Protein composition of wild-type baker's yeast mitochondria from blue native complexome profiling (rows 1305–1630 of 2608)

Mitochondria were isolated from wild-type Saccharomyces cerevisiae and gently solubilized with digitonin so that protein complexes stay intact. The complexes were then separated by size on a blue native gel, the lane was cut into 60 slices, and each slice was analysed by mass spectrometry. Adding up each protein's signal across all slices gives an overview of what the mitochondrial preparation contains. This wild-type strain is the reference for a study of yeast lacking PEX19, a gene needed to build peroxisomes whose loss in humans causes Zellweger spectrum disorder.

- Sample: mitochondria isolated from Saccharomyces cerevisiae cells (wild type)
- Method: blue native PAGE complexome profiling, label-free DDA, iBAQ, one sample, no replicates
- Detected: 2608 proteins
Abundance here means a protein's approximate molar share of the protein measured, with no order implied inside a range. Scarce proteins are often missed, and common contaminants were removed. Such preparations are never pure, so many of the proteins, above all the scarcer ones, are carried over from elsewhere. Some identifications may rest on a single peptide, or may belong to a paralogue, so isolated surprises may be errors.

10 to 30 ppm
gene name,description,annotated in
ADE6,Phosphoribosylformylglycinamidine synthase,cytoplasm
ADE8,Phosphoribosylglycinamide formyltransferase,
ALG2,"Alpha-1,3/1,6-mannosyltransferase ALG2",endoplasmic reticulum
ANP1,Mannan polymerase II complex ANP1 subunit,endoplasmic reticulum and Golgi
ARG3,Ornithine carbamoyltransferase,cytoplasm
CAF16,CCR4-associated factor 16,cytoplasm and nucleus
CAR1,Arginase,
CDC12,Cell division control protein 12,membrane and bud neck
CDC28,Cyclin-dependent kinase 1,
CDC3,Cell division control protein 3,membrane and bud neck
CKA2,Casein kinase II subunit alpha',
COQ10,"Coenzyme Q-binding protein COQ10, mitochondrial",mitochondrion
COX17,Cytochrome c oxidase copper chaperone,mitochondrion
CTT1,Catalase T,cytoplasm
CWH41,Mannosyl-oligosaccharide glucosidase,endoplasmic reticulum
EMC10,Endoplasmic reticulum membrane protein complex subunit 10,endoplasmic reticulum
ERG7,Lanosterol synthase ERG7,lipid droplet and endoplasmic reticulum
ERP3,Protein ERP3,endoplasmic reticulum
FES1,Hsp70 nucleotide exchange factor FES1,cytoplasm
GPM2,Phosphoglycerate mutase 2,cytoplasm
GUF1,"Translation factor GUF1, mitochondrial",mitochondrion
HEM3,Porphobilinogen deaminase,
HOM3,Aspartokinase,
ICE2,Protein ICE2,endoplasmic reticulum
IGD1,Inhibitor of glycogen debranching 1,cytoplasm
INP54,"Phosphatidylinositol 4,5-bisphosphate 5-phosphatase INP54",endoplasmic reticulum
LAG1,Ceramide synthase LAG1,endoplasmic reticulum
LAP2,Leucine aminopeptidase 2,cytoplasm and nucleus
LEU5,Mitochondrial carrier protein LEU5,mitochondrion
MDM10,Mitochondrial distribution and morphology protein 10,mitochondrion
MNN5,"Alpha-1,2-mannosyltransferase MNN5",Golgi
MNS1,"Endoplasmic reticulum mannosyl-oligosaccharide 1,2-alpha-mannosidase",endoplasmic reticulum
MSM1,"Methionine--tRNA ligase, mitochondrial",mitochondrion
NAS6,Probable 26S proteasome regulatory subunit p28,
NCR1,NPC intracellular sterol transporter 1-related protein 1,vacuole
NIT3,Omega-amidase NIT3,
NPL3,Serine/arginine (SR)-type shuttling mRNA binding protein NPL3,cytoplasm and nucleus
OCT1,Mitochondrial intermediate peptidase,mitochondrion
OLE1,Acyl-CoA desaturase 1,endoplasmic reticulum
PBR1,Uncharacterized oxidoreductase YNL181W,endoplasmic reticulum
PCD1,"Peroxisomal coenzyme A diphosphatase 1, peroxisomal",peroxisome
PER33,Pore and endoplasmic reticulum protein of 33 kDa,endoplasmic reticulum and nucleus
PEX3,Peroxisomal biogenesis factor 3,peroxisome
PHO91,Low-affinity phosphate transporter PHO91,vacuole
PSG1,PMA1 stabilization in the Golgi protein 1,Golgi and cytoplasmic vesicle
PUP1,Proteasome subunit beta type-2,cytoplasm and nucleus
QRI1,UDP-N-acetylglucosamine pyrophosphorylase,cytoplasm
RBG1,Ribosome-interacting GTPase 1,cytoplasm
RHO5,GTP-binding protein RHO5,membrane and mitochondrion
RPB8,"DNA-directed RNA polymerases I, II, and III subunit RPABC3",nucleus
RPM2,"Ribonuclease P protein component, mitochondrial",mitochondrion
RPT2,26S proteasome regulatory subunit 4 homolog,cytoplasm and nucleus
RPT6,26S proteasome regulatory subunit 8 homolog,cytoplasm and nucleus
SEC28,Coatomer subunit epsilon,cytoplasm and Golgi
SFT2,Protein transport protein SFT2,Golgi
SGT2,Small glutamine-rich tetratricopeptide repeat-containing protein 2,cytoplasm
SLM3,Mitochondrial tRNA-specific 2-thiouridylase 1,mitochondrion
SOL4,6-phosphogluconolactonase 4,cytoplasm
SSO1,Protein SSO1,membrane
STE23,A-factor-processing enzyme,membrane
SWH1,Oxysterol-binding protein homolog 1,Golgi and nucleus
SYP1,Suppressor of yeast profilin deletion,bud neck
TAZ1,Tafazzin,mitochondrion
TIF34,Eukaryotic translation initiation factor 3 subunit I,cytoplasm
TOA1,Transcription initiation factor IIA large subunit,cytoplasm and nucleus
TOS1,"Probable circularly permuted 1,3-beta-glucanase TOS1",secreted and cell wall
TRM1,"tRNA (guanine(26)-N(2))-dimethyltransferase, mitochondrial",mitochondrion and nucleus
TRX1,Thioredoxin-1,nucleus and cytoplasm
UBP16,Ubiquitin carboxyl-terminal hydrolase 16,
UPS3,"Protein UPS3, mitochondrial",mitochondrion
URA8,CTP synthase 2,cytoplasm
VPS74,Vacuolar protein sorting-associated protein 74,Golgi
YAR1,Ankyrin repeat-containing protein YAR1,
YAT1,Putative mitochondrial carnitine O-acetyltransferase,mitochondrion
YCR090C,UPF0587 protein YCR090C,
YGL242C,Ankyrin repeat-containing protein YGL242C,
YGR122W,Uncharacterized protein YGR122W,
YHR045W,Putative uncharacterized protein YHR045W,membrane
YJL068C,S-formylglutathione hydrolase,cytoplasm
YKL033W-A,Probable pseudouridine-5'-phosphatase YKL033W-A,
YKR018C,IML2-like protein YKR018C,cytoplasm and nucleus
YMR027W,Damage-control phosphatase YMR027W,
YOR022C,"Probable phospholipase YOR022C, mitochondrial",mitochondrion
YOR289W,Uncharacterized protein YOR289W,

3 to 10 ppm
gene,description,annotated in
ABP1,Actin-binding protein,cytoplasm and cytoskeleton
ACB1,Acyl-CoA-binding protein,
ADE17,Bifunctional purine biosynthesis protein ADE17,cytoplasm and cytosol
ADE2,Phosphoribosylaminoimidazole carboxylase,
ADH6,NADP-dependent alcohol dehydrogenase 6,cytoplasm and nucleus
AIP1,Actin-interacting protein 1,cytoplasm and cytoskeleton
ALD2,Aldehyde dehydrogenase [NAD(P)+] 1,cytoplasm
ALE1,Lysophospholipid acyltransferase,endoplasmic reticulum
ALG1,Chitobiosyldiphosphodolichol beta-mannosyltransferase,endoplasmic reticulum
ALG11,"GDP-Man:Man(3)GlcNAc(2)-PP-Dol alpha-1,2-mannosyltransferase",endoplasmic reticulum
ALG13,UDP-N-acetylglucosamine transferase subunit ALG13,endoplasmic reticulum
ALG8,"Dolichyl pyrophosphate Glc1Man9GlcNAc2 alpha-1,3-glucosyltransferase",endoplasmic reticulum
APT2,Adenine phosphoribosyltransferase 2,cytoplasm
ARB1,ABC transporter ATP-binding protein ARB1,cytoplasm and nucleus
ARL1,ADP-ribosylation factor-like protein 1,Golgi
ARL3,ADP-ribosylation factor-like protein 3,Golgi
ATG27,Autophagy-related protein 27,cytoplasmic vesicle membrane and Golgi
ATG40,Autophagy-related protein 40,endoplasmic reticulum and preautophagosomal structure membrane
BAP2,Leu/Val/Ile amino-acid permease,cell membrane
BCY1,cAMP-dependent protein kinase regulatory subunit,cytoplasm and nucleus
BIG1,Protein BIG1,endoplasmic reticulum
BIO3,Adenosylmethionine-8-amino-7-oxononanoate aminotransferase,
BNA6,Nicotinate-nucleotide pyrophosphorylase [carboxylating],cytoplasm and nucleus
BOL1,BolA-like protein 1,mitochondrion
CBF5,H/ACA ribonucleoprotein complex subunit CBF5,nucleus and nucleolus
CBS2,Cytochrome B translational activator CBS2,mitochondrion
CBT1,Cytochrome b termination protein 1,mitochondrion
CCM1,Mitochondrial 15S rRNA processing factor CCM1,mitochondrion
CCT2,T-complex protein 1 subunit beta,cytoplasm
CCT8,T-complex protein 1 subunit theta,cytoplasm
CDC1,Cell division control protein 1,membrane
CDC37,Hsp90 co-chaperone Cdc37,cytoplasm
COQ6,"Ubiquinone biosynthesis monooxygenase COQ6, mitochondrial",mitochondrion
CSM1,Monopolin complex subunit CSM1,nucleus and nucleolus
CYC7,Cytochrome c isoform 2,mitochondrion
DCS2,Inactive diphosphatase DCS2,cytoplasm and perinuclear region
DDI1,DNA damage-inducible protein 1,cytoplasm and cell membrane
DDR48,Stress protein DDR48,
DFM1,DER1-like family member protein 1,endoplasmic reticulum
DGA1,Diacylglycerol O-acyltransferase 1,lipid droplet and endoplasmic reticulum
DJP1,DnaJ-like protein 1,cytoplasm
DNM1,Dynamin-related protein DNM1,mitochondrion
DSK2,Ubiquitin domain-containing protein DSK2,nucleus
EIS1,Eisosome protein 1,cytoplasmic granule and cell membrane
ELO2,Fatty acid elongase 2,endoplasmic reticulum
EMC6,ER membrane protein complex subunit 6,endoplasmic reticulum
EMI2,Putative glucokinase-2,cytoplasm
EMW1,Essential for maintenance of the cell wall protein 1,cytoplasm and nucleus
ERG11,Lanosterol 14-alpha demethylase CYP51,endoplasmic reticulum
ERJ5,ER-localized J domain-containing protein 5,endoplasmic reticulum
ERV2,FAD-linked sulfhydryl oxidase ERV2,endoplasmic reticulum
FAD1,Flavin adenine dinucleotide synthase,cytoplasm
FAT1,Very long-chain fatty acid transport protein,lipid droplet and cell membrane
FAU1,5-formyltetrahydrofolate cyclo-ligase,mitochondrion
FMP23,"Protein FMP23, mitochondrial",mitochondrion
FMP27,"Protein FMP27, mitochondrial",cell membrane and endoplasmic reticulum
FMP40,"Protein adenylyltransferase SelO, mitochondrial",mitochondrion
FMP42,Protein FMP42,vacuole
FOX2,Peroxisomal hydratase-dehydrogenase-epimerase,peroxisome
FSH2,Family of serine hydrolases 2,cytoplasm
GCS1,ADP-ribosylation factor GTPase-activating protein GCS1,cytoplasm and mitochondrion
GGA2,ADP-ribosylation factor-binding protein GGA2,Golgi
GLN4,Glutamine--tRNA ligase,
GNA1,Glucosamine 6-phosphate N-acetyltransferase,
GPH1,Glycogen phosphorylase,cytoplasm and cytosol
GPI14,GPI mannosyltransferase 1,endoplasmic reticulum
GRE2,NADPH-dependent methylglyoxal reductase GRE2,cytoplasm and nucleus
GSY2,Glycogen [starch] synthase isoform 2,cytoplasm and cytosol
GTT3,Glutathione transferase 3,nucleus
GWT1,GPI-anchored wall transfer protein 1,endoplasmic reticulum
HEH2,Inner nuclear membrane protein HEH2,nucleus
HMO1,High mobility group protein 1,nucleus and nucleolus
HRI1,Protein HRI1,cytoplasm and nucleus
HRK1,Serine/threonine-protein kinase HRK1,cytoplasm
HRP1,Nuclear polyadenylated RNA-binding protein 4,cytoplasm and nucleus
HSP42,Heat shock protein 42,
IAH1,Isoamyl acetate-hydrolyzing esterase,
IGO2,mRNA stability protein IGO2,cytoplasm and nucleus
IMH1,Golgin IMH1,cytoplasm and Golgi
IMP1,Mitochondrial inner membrane protease subunit 1,mitochondrion
INP53,Polyphosphatidylinositol phosphatase INP53,cytoplasm
IRC21,Increased recombination centers protein 21,
IST1,Vacuolar protein sorting-associated protein IST1,cytoplasm and endosome
KAP123,Importin subunit beta-4,cytoplasm and nucleus
KIC1,Serine/threonine-protein kinase KIC1,
KTD1,Protein-toxin resistance protein KTD1,vacuole and Golgi
LEM3,Phospholipid-transporting ATPase accessory subunit LEM3,cell membrane
LOA1,Lysophosphatidic acid:oleoyl-CoA acyltransferase 1,lipid droplet and endoplasmic reticulum
LPX1,Peroxisomal membrane protein LPX1,peroxisome
LSM12,Protein LSM12,cytoplasm and nucleus
LYS9,"Saccharopine dehydrogenase [NADP(+), L-glutamate-forming]",
MAM3,Protein MAM3,vacuole
MCA1,Metacaspase-1,cytoplasm and nucleus
MCP1,Mitochondrial adapter protein MCP1,mitochondrion
MDJ2,Mitochondrial DnaJ homolog 2,mitochondrion
MDV1,Mitochondrial division protein 1,mitochondrion
MES1,"Methionine--tRNA ligase, cytoplasmic",cytoplasm
MET7,Folylpolyglutamate synthase,mitochondrion and cytoplasm
MMR1,Mitochondrial MYO2 receptor-related protein 1,bud tip and bud neck
MMT1,Mitochondrial metal transporter 1,mitochondrion
MOG1,Nuclear import protein MOG1,nucleus
MRF1,"Peptide chain release factor 1, mitochondrial",mitochondrion
MRH4,"ATP-dependent RNA helicase MRH4, mitochondrial",mitochondrion
MRS1,Mitochondrial RNA-splicing protein MRS1,mitochondrion
MRT4,Ribosome assembly factor MRT4,nucleus and nucleolus
MSC3,Meiotic sister-chromatid recombination protein 3,cell membrane
MSR1,"Arginine--tRNA ligase, mitochondrial",mitochondrion
MTM1,Mitochondrial carrier protein MTM1,mitochondrion
NCE103,Carbonic anhydrase,cytoplasm and nucleus
NHP2,H/ACA ribonucleoprotein complex subunit NHP2,nucleus and nucleolus
NMT1,Glycylpeptide N-tetradecanoyltransferase,cytoplasm
NOP1,rRNA 2'-O-methyltransferase fibrillarin,nucleus and nucleolus
NSP1,Nucleoporin NSP1,nucleus and nuclear pore complex
NSR1,Nuclear localization sequence-binding protein,nucleus and nucleolus
NTH1,Cytosolic neutral trehalase,cytoplasm
NUP57,Nucleoporin NUP57,nucleus and nuclear pore complex
NVJ2,Nucleus-vacuole junction protein 2,endoplasmic reticulum and nucleus
OCH1,"Initiation-specific alpha-1,6-mannosyltransferase",endoplasmic reticulum and Golgi
OPI1,Transcriptional repressor OPI1,endoplasmic reticulum and nucleus
OSH2,Oxysterol-binding protein homolog 2,cell membrane and endoplasmic reticulum
PAN5,2-dehydropantoate 2-reductase,
PBN1,Protein PBN1,endoplasmic reticulum
PET127,Putative mitochondrial translation system component PET127,mitochondrion
PET191,Mitochondrial protein PET191,mitochondrion
PET8,Putative mitochondrial carrier protein PET8,mitochondrion
PEX14,Peroxisomal membrane protein PEX14,peroxisome
PEX30,Peroxisomal membrane protein PEX30,peroxisome
PEX4,Ubiquitin-conjugating enzyme E2-21 kDa,peroxisome
PGA3,Plasma membrane-associated coenzyme Q6 reductase PGA3,cell membrane and endoplasmic reticulum
PGC1,Phosphatidylglycerol phospholipase C,mitochondrion and lipid droplet
PHO85,Cyclin-dependent protein kinase PHO85,cytoplasm and nucleus
PKC1,Protein kinase C-like 1,
PKP2,"[Pyruvate dehydrogenase (acetyl-transferring)] kinase 2, mitochondrial",mitochondrion
PLB1,Lysophospholipase 1,cell membrane
PMR1,Calcium-transporting ATPase 1,Golgi
PNP1,Purine nucleoside phosphorylase,
POA1,ADP-ribose 1''-phosphate phosphatase,
PRS5,Ribose-phosphate pyrophosphokinase 5,cytoplasm
PRT1,Eukaryotic translation initiation factor 3 subunit B,cytoplasm
PTC4,Protein phosphatase 2C homolog 4,
PTM1,Membrane protein PTM1,Golgi and early endosome membrane
PXP1,2-hydroxyacyl-CoA lyase,cytoplasm and peroxisome
RAD6,Ubiquitin-conjugating enzyme E2 2,cytoplasm and nucleus
RCN2,Regulator of calcineurin 2,cytoplasm
RET2,Coatomer subunit delta,cytoplasm and Golgi
RFA1,Replication factor A protein 1,nucleus
RFA2,Replication factor A protein 2,nucleus
RFC3,Replication factor C subunit 3,nucleus
RHO2,GTP-binding protein RHO2,cell membrane
RHO4,GTP-binding protein RHO4,cell membrane
RIB3,"3,4-dihydroxy-2-butanone 4-phosphate synthase",cytoplasm and nucleus
RMD1,Sporulation protein RMD1,cytoplasm
RNA1,Ran GTPase-activating protein 1,cytoplasm
ROM2,RHO1 GDP-GTP exchange protein 2,
ROT2,Glucosidase 2 subunit alpha,endoplasmic reticulum
RPA135,DNA-directed RNA polymerase I subunit RPA135,nucleus and nucleolus
RPC10,"DNA-directed RNA polymerases I, II, and III subunit RPABC4",nucleus and nucleolus
RPC40,DNA-directed RNA polymerases I and III subunit RPAC1,nucleus and nucleolus
RPG1,Eukaryotic translation initiation factor 3 subunit A,cytoplasm
RPL4B,Large ribosomal subunit protein uL4B,cytoplasm and nucleus
RPN1,26S proteasome regulatory subunit RPN1,
RPN11,Ubiquitin carboxyl-terminal hydrolase RPN11,
RPN13,26S proteasome regulatory subunit RPN13,cytoplasm and nucleus
RPN2,26S proteasome regulatory subunit RPN2,
RPN3,26S proteasome regulatory subunit RPN3,
RPN5,26S proteasome regulatory subunit RPN5,
RPN6,26S proteasome regulatory subunit RPN6,
RPT1,26S proteasome regulatory subunit 7 homolog,cytoplasm and nucleus
RPT4,26S proteasome subunit RPT4,
RRP1,Ribosomal RNA-processing protein 1,nucleus and nucleolus
RRP46,Exosome complex component RRP46,cytoplasm and nucleus
RTC5,Restriction of telomere capping protein 5,cytoplasm
RTG2,Retrograde regulation protein 2,
SBH1,Protein transport protein SBH1,endoplasmic reticulum
SCJ1,DnaJ-related protein SCJ1,endoplasmic reticulum
SCW4,Probable family 17 glucosidase SCW4,secreted and cell wall
SDS22,Protein phosphatase 1 regulatory subunit SDS22,nucleus
SEC21,Coatomer subunit gamma,cytoplasm and Golgi
SEC27,Coatomer subunit beta',cytoplasm and Golgi
SED5,Integral membrane protein SED5,membrane and Golgi
SEN2,tRNA-splicing endonuclease subunit SEN2,nucleus and endomembrane system
SER33,D-3-phosphoglycerate dehydrogenase 2,
SFA1,S-(hydroxymethyl)glutathione dehydrogenase,cytoplasm and mitochondrion
SHB17,"Sedoheptulose 1,7-bisphosphatase",cytoplasm and nucleus
SHS1,Seventh homolog of septin 1,membrane and bud neck
SIM1,Probable secreted beta-glucosidase SIM1,secreted and cell wall
SNF4,5'-AMP-activated protein kinase subunit gamma,nucleus and cytoplasm
SNX3,Sorting nexin-3,cytoplasm and Golgi
SOL3,6-phosphogluconolactonase 3,cytoplasm and nucleus
SOV1,"Protein SOV1, mitochondrial",mitochondrion
SRV2,Adenylyl cyclase-associated protein,cytoplasm and cytoskeleton
STV1,"V-type proton ATPase subunit a, Golgi isoform",endosome membrane and Golgi
SUI2,Eukaryotic translation initiation factor 2 subunit alpha,cytoplasm and cytosol
SUI3,Eukaryotic translation initiation factor 2 subunit beta,cytoplasm and cytosol
SVP26,Protein SVP26,Golgi
SWA2,Auxilin-like clathrin uncoating factor SWA2,cytoplasm and endoplasmic reticulum
TAH1,TPR repeat-containing protein associated with Hsp90,cytoplasm and nucleus
TFB3,RNA polymerase II transcription factor B subunit 3,nucleus
TFG2,Transcription initiation factor IIF subunit beta,nucleus
TGL2,Triacylglycerol lipase 2,mitochondrion
TMA17,Translation machinery-associated protein 17,cytoplasm and nucleus
TMA20,Translation machinery-associated protein 20,cytoplasm
TPC1,Mitochondrial thiamine pyrophosphate carrier 1,mitochondrion
TRP3,Multifunctional tryptophan biosynthesis protein,
TRZ1,Ribonuclease Z,cytoplasm and nucleus
UBC5,Ubiquitin-conjugating enzyme E2-16 kDa,
UBX7,UBX domain-containing protein 7,endoplasmic reticulum
URA2,Multifunctional protein URA2,cytoplasm
UTR4,Enolase-phosphatase E1,cytoplasm and nucleus
VFA1,VPS4-associated protein 1,cytoplasm and endosome
VHT1,Vitamin H transporter,cell membrane
VMA16,V-type proton ATPase subunit c'',vacuole
VPS13,Intermembrane lipid transfer protein VPS13,endosome membrane and mitochondrion
VPS60,Vacuolar protein-sorting-associated protein 60,endosome membrane and vacuole
VTI1,t-SNARE VTI1,prevacuolar compartment membrane and Golgi
XKS1,Xylulose kinase,cytoplasm
YBL036C,Pyridoxal phosphate homeostasis protein,cytoplasm and nucleus
YBL055C,Deoxyribonuclease Tat-D,cytoplasm
YCK1,Casein kinase I homolog 1,cell membrane and mitochondrion
YCK3,Casein kinase I homolog 3,cell membrane and nucleus
YCR023C,Major facilitator superfamily domain-containing protein YCR023C,membrane
YCR043C,Uncharacterized protein YCR043C,
YCR051W,Ankyrin repeat-containing protein YCR051W,
YDR262W,FAS1 domain-containing protein YDR262W,vacuole
YDR391C,Uncharacterized protein YDR391C,cytoplasm and nucleus
YFR006W,Uncharacterized peptidase YFR006W,membrane
YGP1,Protein YGP1,secreted
YGR054W,Eukaryotic translation initiation factor 2A,
YHI9,Uncharacterized isomerase YHI9,
YIA6,Mitochondrial nicotinamide adenine dinucleotide transporter 1,mitochondrion
YJL045W,"Succinate dehydrogenase [ubiquinone] flavoprotein subunit 2, mitochondrial",mitochondrion
YKL069W,Free methionine-R-sulfoxide reductase,cytoplasm and nucleus
YKL107W,Uncharacterized oxidoreductase YKL107W,membrane
YKL133C,Protein MRG3-like,membrane
YLR118C,Acyl-protein thioesterase 1,cytoplasm and nucleus
YMR209C,Uncharacterized protein YMR209C,membrane
YMR315W,Uncharacterized protein YMR315W,
YNL194C,Uncharacterized plasma membrane protein YNL194C,cell membrane
YPK2,Serine/threonine-protein kinase YPK2/YKR2,cytoplasm
YPK9,Vacuolar cation-transporting ATPase YPK9,vacuole
YPR172W,Pyridoxamine 5'-phosphate oxidase homolog,cytoplasm and nucleus
YUH1,Ubiquitin carboxyl-terminal hydrolase YUH1,